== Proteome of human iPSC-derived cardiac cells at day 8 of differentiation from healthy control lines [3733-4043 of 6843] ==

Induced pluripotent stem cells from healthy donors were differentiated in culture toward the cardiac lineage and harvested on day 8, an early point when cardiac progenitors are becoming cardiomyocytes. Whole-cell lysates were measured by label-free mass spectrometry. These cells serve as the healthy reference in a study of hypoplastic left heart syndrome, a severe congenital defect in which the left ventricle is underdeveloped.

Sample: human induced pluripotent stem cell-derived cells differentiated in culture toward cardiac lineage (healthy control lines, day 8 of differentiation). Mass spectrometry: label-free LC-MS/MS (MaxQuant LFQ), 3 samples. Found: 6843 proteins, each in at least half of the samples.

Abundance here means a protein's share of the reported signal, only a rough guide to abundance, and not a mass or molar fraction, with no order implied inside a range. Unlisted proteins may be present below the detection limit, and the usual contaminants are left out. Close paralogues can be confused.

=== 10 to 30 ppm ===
Acetoacetyl-CoA synthetase (AACS) [Q86V21]; Mth938 domain-containing protein (AAMDC) [Q9H7C9]; 5-aminolevulinate synthase, non-specific, mitochondrial (ALAS1) [P13196]; Dolichyl-phosphate beta-glucosyltransferase (ALG5) [Q9Y673]; Angiopoietin-related protein 2 (ANGPTL2) [Q9UKU9]; Anoctamin-10 (ANO10) [Q9NW15]; Anoctamin-6 (ANO6) [Q4KMQ2]; Anosmin-1 (ANOS1) [P23352]; AP-3 complex subunit sigma-1 (AP3S1) [Q92572]; AP-4 complex subunit beta-1 (AP4B1) [Q9Y6B7]; Amyloid beta precursor protein binding family B member 1 (APBB1) [O00213]; Amyloid beta precursor like protein 2 (APLP2) [Q06481]; DCC-interacting protein 13-alpha (APPL1) [Q9UKG1]; Rho GTPase-activating protein 42 (ARHGAP42) [A6NI28]; ADP-ribosylation factor-like protein 2-binding protein (ARL2BP) [Q9Y2Y0]; ADP-ribosylation factor-like protein 6-interacting protein 4 (ARL6IP4) [Q66PJ3]; Activating signal cointegrator 1 complex subunit 2 (ASCC2) [Q9H1I8]; Calcium-transporting ATPase type 2C member 1 (ATP2C1) [P98194]; V-type proton ATPase subunit D (ATP6V1D) [Q9Y5K8]; ATP synthase mitochondrial F1 complex assembly factor 1 (ATPAF1) [Q5TC12]; Ataxin-2 (ATXN2) [Q99700]; Bromodomain adjacent to zinc finger domain protein 1A (BAZ1A) [Q9NRL2]; BH3-interacting domain death agonist (BID) [P55957]; Voltage-dependent calcium channel subunit alpha-2/delta-1 (CACNA2D1) [P54289].
Voltage-dependent calcium channel subunit alpha-2/delta-2 (CACNA2D2) [Q9NY47]; E3 ubiquitin-protein ligase CBL (CBL) [P22681]; Coiled-coil domain-containing protein 25 (CCDC25) [Q86WR0]; Girdin (CCDC88A) [Q3V6T2]; Borealin (CDCA8) [Q53HL2]; Cadherin-1 (CDH1) [P12830]; CDP-diacylglycerol--inositol 3-phosphatidyltransferase (CDIPT) [O14735]; Protein CDV3 homolog (CDV3) [Q9UKY7]; Centrin-2 (CETN2) [P41208]; Chromatin assembly factor 1 subunit B (CHAF1B) [Q13112]; Chromodomain-helicase-DNA-binding protein 3 (CHD3) [Q12873]; CCR4-NOT transcription complex subunit 11 (CNOT11) [Q9UKZ1]; Conserved oligomeric Golgi complex subunit 4 (COG4) [Q9H9E3]; Collagen alpha-1(XI) chain (COL11A1) [P12107]; Collagen alpha-1(IV) chain (COL4A1) [P02462]; COMM domain-containing protein 3 (COMMD3) [Q9UBI1]; COMM domain-containing protein 8 (COMMD8) [Q9NX08]; Procathepsin L (CTSL) [P07711]; Cytochrome P450 20A1 (CYP20A1) [Q6UW02]; ATP-dependent DNA helicase DDX31 (DDX31) [Q9H8H2]; DENN domain-containing protein 4C (DENND4C) [Q5VZ89]; Microprocessor complex subunit DGCR8 (DGCR8) [Q8WYQ5]; ATP-dependent RNA helicase DHX33 (DHX33) [Q9H6R0]; Cyclin-D-binding Myb-like transcription factor 1 (DMTF1) [Q9Y222].
DnaJ homolog subfamily B member 12 (DNAJB12) [Q9NXW2]; Dedicator of cytokinesis protein 6 (DOCK6) [Q96HP0]; Dedicator of cytokinesis protein 9 (DOCK9) [Q9BZ29]; Protein DPCD (DPCD) [Q9BVM2]; Diphthine--ammonia ligase (DPH6) [Q7L8W6]; Dual specificity tyrosine-phosphorylation-regulated kinase 1A (DYRK1A) [Q13627]; Elongator complex protein 6 (ELP6) [Q0PNE2]; Echinoderm microtubule-associated protein-like 1 (EML1) [O00423]; Epsin-1 (EPN1) [Q9Y6I3]; General transcription and DNA repair factor IIH helicase subunit XPD (ERCC2) [P18074]; General transcription and DNA repair factor IIH helicase/translocase subunit XPB (ERCC3) [P19447]; DNA excision repair protein ERCC-6-like (ERCC6L) [Q2NKX8]; Endoplasmic reticulum-Golgi intermediate compartment protein 2 (ERGIC2) [Q96RQ1]; Protein FAM234A (FAM234A) [Q9H0X4]; Fibulin-1 (FBLN1) [P23142]; FAD-dependent oxidoreductase domain-containing protein 1 (FOXRED1) [Q96CU9]; Glutamate--cysteine ligase catalytic subunit (GCLC) [P48506]; Lysophospholipase D GDPD1 (GDPD1) [Q8N9F7]; ARF GTPase-activating protein GIT1 (GIT1) [Q9Y2X7]; Guanine nucleotide-binding protein G(i) subunit alpha-1 (GNAI1) [P63096]; Glucosamine 6-phosphate N-acetyltransferase (GNPNAT1) [Q96EK6]; Eukaryotic peptide chain release factor GTP-binding subunit ERF3B (GSPT2) [Q8IYD1]; Guanylate kinase (GUK1) [Q16774]; PTB domain-containing engulfment adapter protein 1 (GULP1) [Q9UBP9].
HAUS augmin-like complex subunit 6 (HAUS6) [Q7Z4H7]; Hephaestin (HEPH) [Q9BQS7]; Heat shock protein beta-2 (HSPB2) [Q16082]; Serine protease HTRA2, mitochondrial (HTRA2) [O43464]; Islet cell autoantigen 1 (ICA1) [E7ENI6]; Intraflagellar transport protein 25 homolog (IFT25) [Q9Y547]; Immunoglobulin-binding protein 1 (IGBP1) [P78318]; Interferon regulatory factor 2-binding protein 2 (IRF2BP2) [Q7Z5L9]; Integrin beta-1-binding protein 2 (ITGB1BP2) [Q9UKP3]; Histone acetyltransferase KAT8 (KAT8) [Q9H7Z6]; Uncharacterized protein KIAA2013 (KIAA2013) [Q8IYS2]; DNA/RNA-binding protein KIN17 (KIN) [O60870]; Ragulator complex protein LAMTOR4 (LAMTOR4) [Q0VGL1]; Left-right determination factor 2 (LEFTY2) [O00292]; LHFPL tetraspan subfamily member 2 protein (LHFPL2) [Q6ZUX7]; DISP complex protein LRCH3 (LRCH3) [Q96II8]; Leucine-rich repeat-containing protein 42 (LRRC42) [Q9Y546]; Microtubule-associated protein 1A (MAP1A) [P78559]; MAP/microtubule affinity-regulating kinase 3 (MARK3) [P27448]; Enoyl-[acyl-carrier-protein] reductase, mitochondrial (MECR) [Q9BV79]; 7SK snRNA methylphosphate capping enzyme (MEPCE) [Q7L2J0]; Methylated-DNA--protein-cysteine methyltransferase (MGMT) [P16455]; GATOR2 complex protein MIOS (MIOS) [Q9NXC5]; Protein ENL (MLLT1) [Q03111].
Matrix metalloproteinase-15 (MMP15) [P51511]; Mortality factor 4-like protein 2 (MORF4L2) [Q15014]; Large ribosomal subunit protein bL28m (MRPL28) [Q13084]; Small ribosomal subunit protein bS21m (MRPS21) [P82921]; Mitochondrial amidoxime-reducing component 1 (MTARC1) [Q5VT66]; Microtubule cross-linking factor 1 (MTCL1) [Q9Y4B5]; N-alpha-acetyltransferase 38, NatC auxiliary subunit (NAA38) [Q9BRA0]; Kinetochore protein NDC80 homolog (NDC80) [O14777]; Protein NDRG1 (NDRG1) [Q92597]; Bifunctional heparan sulfate N-deacetylase/N-sulfotransferase 1 (NDST1) [P52848]; NADH dehydrogenase [ubiquinone] 1 beta subcomplex subunit 6 (NDUFB6) [O95139]; NADH dehydrogenase [ubiquinone] 1 beta subcomplex subunit 7 (NDUFB7) [P17568]; Protein NEDD1 (NEDD1) [Q8NHV4]; Neugrin (NGRN) [Q9NPE2]; Nucleoside diphosphate kinase homolog 7 (NME7) [Q9Y5B8]; Nurim (NRM) [Q8IXM6]; Deubiquitinase OTUD6B (OTUD6B) [Q8N6M0]; Prolyl 3-hydroxylase 3 (P3H3) [Q8IVL6]; Paralemmin-1 (PALM) [O75781]; POZ-, AT hook-, and zinc finger-containing protein 1 (PATZ1) [Q9HBE1]; Protein PAXX (PAXX) [Q9BUH6]; Peroxisomal biogenesis factor 19 (PEX19/DCAF8) [P40855]; Phagosome assembly factor 1 (PHAF1) [Q9BSU1]; Polyhomeotic-like protein 2 (PHC2) [Q8IXK0].
PHD finger protein 14 (PHF14) [O94880]; Lysine-specific demethylase PHF2 (PHF2) [O75151]; PHD finger protein 3 (PHF3) [Q92576]; Phosphatidylinositol 4-kinase type 2-alpha (PI4K2A) [Q9BTU6]; Pleckstrin homology domain-containing family A member 6 (PLEKHA6) [Q9Y2H5]; PRA1 family protein 2 (PRAF2) [O60831]; 5'-AMP-activated protein kinase subunit beta-1 (PRKAB1) [Q9Y478]; cAMP-dependent protein kinase catalytic subunit beta (PRKACB) [P22694]; 5'-AMP-activated protein kinase subunit gamma-2 (PRKAG2) [Q9UGJ0]; Protein kinase C delta type (PRKCD) [Q05655]; Phosphoribosyl pyrophosphate synthase-associated protein 1 (PRPSAP1) [Q14558]; Phosphatidylserine synthase 2 (PTDSS2) [Q9BVG9]; Sulfhydryl oxidase 2 (QSOX2) [Q6ZRP7]; R3H domain-containing protein 1 (R3HDM1) [Q15032]; Ribonucleoprotein PTB-binding 2 (RAVER2) [Q9HCJ3]; Reticulophagy regulator 3 (RETREG3) [Q86VR2]; E3 ubiquitin-protein ligase RING1 (RING1) [Q06587]; E3 ubiquitin-protein ligase RNF114 (RNF114) [Q9Y508]; Regulation of nuclear pre-mRNA domain-containing protein 2 (RPRD2) [Q5VT52]; Reticulon-2 (RTN2) [O75298]; Secretory carrier-associated membrane protein 2 (SCAMP2) [O15127]; Secretory carrier-associated membrane protein 3 (SCAMP3) [O14828]; Syndecan-2 (SDC2) [P34741]; Syndecan-4 (SDC4) [P31431].
Selenoprotein H (SELENOH) [Q8IZQ5]; Septin-6 (SEPTIN6) [Q14141]; Secreted frizzled-related protein 1 (SFRP1) [Q8N474]; N-sulphoglucosamine sulphohydrolase (SGSH) [P51688]; Serine hydroxymethyltransferase, cytosolic (SHMT1) [P34896]; NAD-dependent protein deacylase sirtuin-5, mitochondrial (SIRT5) [Q9NXA8]; Solute carrier family 12 member 7 (SLC12A7) [Q9Y666]; Mitochondrial carnitine/acylcarnitine carrier protein (SLC25A20) [O43772]; Proton-coupled zinc antiporter SLC30A9, mitochondrial (SLC30A9) [Q6PML9]; Nonsense-mediated mRNA decay factor SMG8 (SMG8) [Q8ND04]; Survival motor neuron protein (SMN1) [Q16637]; Beta-2-syntrophin (SNTB2) [Q13425]; Sorting nexin-7 (SNX7) [Q9UNH6]; Transcription factor Sp3 (SP3) [Q02447]; Serine palmitoyltransferase 2 (SPTLC2) [O15270]; Signal transducer and activator of transcription 2 (STAT2) [P52630]; Serine/threonine-protein kinase 4 (STK4) [Q13043]; Syntaxin-16 (STX16) [O14662]; Tax1-binding protein 3 (TAX1BP3) [O14907]; Tyrosyl-DNA phosphodiesterase 2 (TDP2) [O95551]; Homeobox protein TGIF2 (TGIF2) [Q9GZN2]; Bax inhibitor 1 (TMBIM6) [P55061]; Transmembrane protein 70, mitochondrial (TMEM70) [Q9BUB7]; Target of Myb1 membrane trafficking protein (TOM1) [O60784].
Tetratricopeptide repeat protein 1 (TTC1) [Q99614]; Gamma-taxilin (TXLNG) [Q9NUQ3]; Thioredoxin, mitochondrial (TXN2) [Q99757]; Thioredoxin domain-containing protein 9 (TXNDC9) [O14530]; Ubiquitin-associated domain-containing protein 2 (UBAC2) [Q8NBM4]; Ubiquitin-conjugating enzyme E2 C (UBE2C) [O00762]; Ubiquitin-conjugating enzyme E2 Q1 (UBE2Q1) [Q7Z7E8]; Ubiquitin carboxyl-terminal hydrolase 22 (USP22) [Q9UPT9]; Vacuolar protein sorting-associated protein 53 homolog (VPS53) [Q5VIR6]; Vacuolar protein sorting-associated protein 8 homolog (VPS8) [Q8N3P4]; Visinin-like protein 1 (VSNL1) [P62760]; Actin-binding protein WASF2 (WASF2) [Q9Y6W5]; WD repeat and FYVE domain-containing protein 3 (WDFY3) [Q8IZQ1]; Wolframin (WFS1) [O76024]; Solute carrier family 53 member 1 (XPR1) [Q9UBH6]; Protein YIF1B (YIF1B) [Q5BJH7]; Zinc finger CCCH domain-containing protein 7A (ZC3H7A) [Q8IWR0]; Zinc finger protein 346 (ZNF346) [Q9UL40]; Zinc finger protein 384 (ZNF384) [Q8TF68].

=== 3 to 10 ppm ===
Abl interactor 1 (ABI1) [Q8IZP0]; A disintegrin and metalloproteinase with thrombospondin motifs 19 (ADAMTS19) [Q8TE59]; Adipose-secreted signaling protein (ADISSP) [Q9GZN8]; 2-aminoethanethiol dioxygenase (ADO) [Q96SZ5]; 1-acyl-sn-glycerol-3-phosphate acyltransferase alpha (AGPAT1) [Q99943]; tRNA endonuclease ANKZF1 (ANKZF1) [Q9H8Y5]; Anillin (ANLN) [Q9NQW6]; Armadillo repeat-containing protein 8 (ARMC8) [Q8IUR7]; Arylsulfatase A (ARSA) [P15289]; V-type proton ATPase 116 kDa subunit a 2 (ATP6V0A2) [Q9Y487]; Beta-1,3-glucosyltransferase (B3GLCT) [Q6Y288]; Vesicle transport protein SEC20 (BNIP1) [Q12981]; Coiled-coil domain-containing protein 86 (CCDC86) [Q9H6F5]; CD2 antigen cytoplasmic tail-binding protein 2 (CD2BP2) [O95400]; Cyclin-dependent kinase 17 (CDK17) [Q00537]; Cerebellar degeneration-related protein 2-like (CDR2L) [Q86X02]; Chromodomain Y-like protein (CDYL) [Q9Y232]; Craniofacial development protein 1 (CFDP1) [Q9UEE9]; MICOS complex subunit MIC25 (CHCHD6) [Q9BRQ6]; Carbohydrate sulfotransferase 10 (CHST10) [O43529]; Calmin (CLMN) [Q96JQ2]; CCHC-type zinc finger nucleic acid binding protein (CNBP) [P62633]; Conserved oligomeric Golgi complex subunit 2 (COG2) [Q14746]; Collagen alpha-3(VI) chain (COL6A3) [P12111]; COMM domain-containing protein 2 (COMMD2) [Q86X83]; Cytochrome c oxidase subunit 7A2-like, mitochondrial (COX7A2L) [O14548]; Protein disulfide isomerase CRELD1 (CRELD1) [Q96HD1]; EGF-like repeat and discoidin I-like domain-containing protein 3 (EDIL3) [O43854]; Peroxisomal bifunctional enzyme (EHHADH) [Q08426]; EARP and GARP complex-interacting protein 1 (EIPR1) [Q53HC9].
Ecotropic viral integration site 5 protein homolog (EVI5) [O60447]; Protein NOXP20 (FAM114A1) [Q8IWE2]; Frataxin, mitochondrial (FXN) [Q16595]; Galactose mutarotase (GALM) [Q96C23]; Glutaredoxin-1 (GLRX) [P35754]; GMP reductase 2 (GMPR2) [Q9P2T1]; Vesicle transport protein GOT1B (GOLT1B) [Q9Y3E0]; Golgi SNAP receptor complex member 1 (GOSR1) [O95249]; Golgi SNAP receptor complex member 2 (GOSR2) [O14653]; General transcription factor IIE subunit 1 (GTF2E1) [P29083]; Putative GTP-binding protein 6 (GTPBP6) [O43824]; GTP-binding protein 8 (GTPBP8) [Q8N3Z3]; Histone deacetylase 4 (HDAC4) [P56524]; HIG1 domain family member 2A, mitochondrial (HIGD2A) [Q9BW72]; Adenosine 5'-monophosphoramidase HINT3 (HINT3) [Q9NQE9]; HMG domain-containing protein 4 (HMGXB4) [Q9UGU5]; Integrator complex subunit 6 (INTS6) [Q9UL03]; Influenza virus NS1A-binding protein (IVNS1ABP) [Q9Y6Y0]; Kelch-like ECH-associated protein 1 (KEAP1) [Q14145]; La-related protein 4 (LARP4) [Q71RC2]; Leucine-rich repeat neuronal protein 1 (LRRN1) [Q6UXK5]; Mucosa-associated lymphoid tissue lymphoma translocation protein 1 (MALT1) [Q9UDY8]; Amine oxidase [flavin-containing] A (MAOA) [P21397]; Mitogen-activated protein kinase kinase kinase 4 (MAP3K4) [Q9Y6R4]; Mediator of RNA polymerase II transcription subunit 20 (MED20) [Q9H944]; E3 ubiquitin-protein ligase MIB2 (MIB2) [Q96AX9]; Alternative protein MKKS (MKKS) [Q9HB66]; Matrix metalloproteinase-14 (MMP14) [P50281]; Large ribosomal subunit protein uL10m (MRPL10) [Q7Z7H8]; Microtubule cross-linking factor 2 (MTCL2) [O94964].
5-formyltetrahydrofolate cyclo-ligase (MTHFS) [P49914]; Metaxin-3 (MTX3) [Q5HYI7]; NADH dehydrogenase [ubiquinone] 1 alpha subcomplex subunit 11 (NDUFA11) [Q86Y39]; NADH dehydrogenase [ubiquinone] 1 alpha subcomplex subunit 3 (NDUFA3) [O95167]; H/ACA ribonucleoprotein complex subunit 3 (NOP10) [Q9NPE3]; Non-structural maintenance of chromosomes element 3 homolog (NSMCE3) [Q96MG7]; Oxysterol-binding protein-related protein 11 (OSBPL11) [Q9BXB4]; OTU domain-containing protein 4 (OTUD4) [Q01804]; Poly(ADP-ribose) glycohydrolase (PARG) [Q86W56]; PRKC apoptosis WT1 regulator protein (PAWR) [Q96IZ0]; Pre-B-cell leukemia transcription factor 1 (PBX1) [P40424]; Protein piccolo (PCLO) [Q9Y6V0]; [Pyruvate dehydrogenase (acetyl-transferring)] kinase isozyme 3, mitochondrial (PDK3) [Q15120]; Chronophin (PDXP) [Q96GD0]; PHD finger protein 12 (PHF12) [Q96QT6]; Phosphorylase b kinase regulatory subunit alpha, skeletal muscle isoform (PHKA1) [P46020]; DNA-directed RNA polymerase II subunit RPB7 (POLR2G) [P62487]; Peptidyl-prolyl cis-trans isomerase-like 3 (PPIL3) [Q9H2H8]; Neurabin-1 (PPP1R9A) [Q9ULJ8]; Serine/threonine-protein phosphatase 4 regulatory subunit 2 (PPP4R2) [Q9NY27]; Polyglutamine-binding protein 1 (PQBP1) [O60828]; Proline-rich protein PRCC (PRCC) [Q92733]; Phosphatidylinositol 3,4,5-trisphosphate-dependent Rac exchanger 1 protein (PREX1) [Q8TCU6]; Protein tyrosine phosphatase type IVA 2 (PTP4A2) [Q12974]; Glutamyl-tRNA(Gln) amidotransferase subunit A, mitochondrial (QRSL1) [Q9H0R6]; Queuine tRNA-ribosyltransferase accessory subunit 2 (QTRT2) [Q9H974]; Ral GTPase-activating protein subunit alpha-2 (RALGAPA2) [Q2PPJ7]; RanBP-type and C3HC4-type zinc finger-containing protein 1 (RBCK1) [Q9BYM8]; Recombining binding protein suppressor of hairless (RBPJ) [Q06330]; RAB7A-interacting MON1-CCZ1 complex subunit 1 (RIMOC1) [A6NDU8].
RAD50-interacting protein 1 (RINT1) [Q6NUQ1]; Ribosomal protein S6 kinase beta-1 (RPS6KB1) [P23443]; Retinoid-inducible serine carboxypeptidase (SCPEP1) [Q9HB40]; Histone-lysine N-methyltransferase SETD7 (SETD7) [Q8WTS6]; Secreted frizzled-related protein 2 (SFRP2) [Q96HF1]; Solute carrier family 12 member 2 (SLC12A2) [P55011]; Excitatory amino acid transporter 1 (SLC1A3) [P43003]; Stromal membrane-associated protein 1 (SMAP1) [Q8IYB5]; Protein-lysine N-trimethyltransferase SMYD5 (SMYD5) [Q6GMV2]; Vacuolar-sorting protein SNF8 (SNF8) [Q96H20]; Sorting nexin-17 (SNX17) [Q15036]; Sortilin-related receptor (SORL1) [Q92673]; Serine/threonine-protein kinase 38-like (STK38L) [Q9Y2H1]; Syntaxin-12 (STX12) [Q86Y82]; Syntaxin-18 (STX18) [Q9P2W9]; Sulfotransferase 1A1 (SULT1A1/SULT1A2) [P50225]; Transcription elongation factor SPT4 (SUPT4H1) [P63272]; Sushi domain-containing protein 5 (SUSD5) [O60279]; Synemin (SYNM) [O15061]; Deoxyribonuclease TATDN1 (TATDN1) [Q6P1N9]; Serine/threonine-protein kinase TBK1 (TBK1) [Q9UHD2]; Transmembrane emp24 domain-containing protein 3 (TMED3) [Q9Y3Q3]; Tumor necrosis factor receptor superfamily member 10B (TNFRSF10B) [O14763]; Telomerase RNA component interacting RNase (TRIR) [Q9BQ61]; tRNA (adenine(58)-N(1))-methyltransferase non-catalytic subunit TRM6 (TRMT6) [Q9UJA5]; Tetratricopeptide repeat protein 17 (TTC17) [Q96AE7]; Ubiquitin carboxyl-terminal hydrolase 34 (USP34) [Q70CQ2]; Vacuolar protein sorting-associated protein 11 homolog (VPS11) [Q9H270]; Vacuolar protein sorting-associated protein 51 homolog (VPS51) [Q9UID3]; WD repeat-containing protein 55 (WDR55) [Q9H6Y2].
Protein YIPF4 (YIPF4) [Q9BSR8]; Zinc finger protein 219 (ZNF219) [Q9P2Y4]; Zinc finger protein 280D (ZNF280D) [Q6N043]; Zinc finger protein 574 (ZNF574) [Q6ZN55].